Kalrn – Kalirin in Rattus norvegicus [P97924]

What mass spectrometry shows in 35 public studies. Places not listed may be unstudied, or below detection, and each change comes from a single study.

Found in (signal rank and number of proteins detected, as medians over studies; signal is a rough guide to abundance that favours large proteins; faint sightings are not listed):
frontal cortex: rank 760 of 6700 (1 study)
lateral septum: rank 820 of 3800 (1 study)
spleen: rank 840 of 2600 (1 study)
medial prefrontal cortex: rank 1200 of 4500 (1 study)
INS-1 832/13 cells: rank 1400 of 3200 (1 study)
hippocampus: rank 1700 of 5200 (6 studies, 400 to 2300)
blood: rank 930 of 1400 (1 study)
skeletal muscle: rank 1100 of 1700 (1 study)
nucleus accumbens: rank 2100 of 5900 (2 studies, 1700 to 2500)
kidney: rank 1500 of 2800 (2 studies, 1200 to 1800)
heart ventricle: rank 1500 of 2100 (1 study)
cortical neurons: rank 2200 of 4700 (1 study)
neocortex: rank 1900 of 3300 (1 study)
brain: rank 2100 of 3600 (4 studies, 1500 to 3800)
cerebral cortex: rank 2400 of 3900 (1 study)
liver: rank 2200 of 3300 (3 studies, 1200 to 4100)
prostate: rank 2600 of 3900 (1 study)
lung: rank 3700 of 6400 (2 studies, 940 to 6500)
left ventricle: rank 3500 of 5400 (1 study)
right ventricle: rank 3500 of 5300 (1 study)
heart: rank 4000 of 6700 (1 study)
neurointermediate lobe of pituitary: rank 4300 of 7300 (2 studies, 3900 to 4700)
INS-1E cells: rank 5200 of 10000 (1 study)
cardiomyocytes: rank 3800 of 5500 (1 study)
bone marrow mesenchymal stromal cells: rank 5000 of 7300 (1 study)

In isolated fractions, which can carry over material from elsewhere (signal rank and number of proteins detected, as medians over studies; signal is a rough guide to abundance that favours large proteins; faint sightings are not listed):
frontal cortex, synaptosomes: rank 630 of 6700 (1 study)
cultured neurons, membranes: rank 500 of 2300 (1 study)
hippocampus, synaptoneurosomes: rank 890 of 3800 (1 study)

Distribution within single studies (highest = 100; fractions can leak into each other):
fractions of INS-1E cells: cytoplasm 100, nucleus 92, whole 49, membranes 31

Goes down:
NHE6 knockout vs wild type — hippocampus of 8.5-month-old male rats — 1.3× (n=7)
Tbx18 transduction vs GFP transduction — neonatal rat ventricular myocytes in culture — 1.4× (n=5)

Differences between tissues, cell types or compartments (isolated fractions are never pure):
cytoplasm vs total lysate — Rattus norvegicus INS-1E cells — 1.6× higher (n=3)
membrane fraction vs total lysate — Rattus norvegicus INS-1E cells — 1.8× lower (n=3)
nucleus vs total lysate — Rattus norvegicus INS-1E cells — 1.8× higher (n=3)

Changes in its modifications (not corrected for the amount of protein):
S2252 phosphorylation (F1LZV1): cyclosporine A (3 days) vs saline vehicle — kidney of Wistar rats — 1.8× higher (n=4)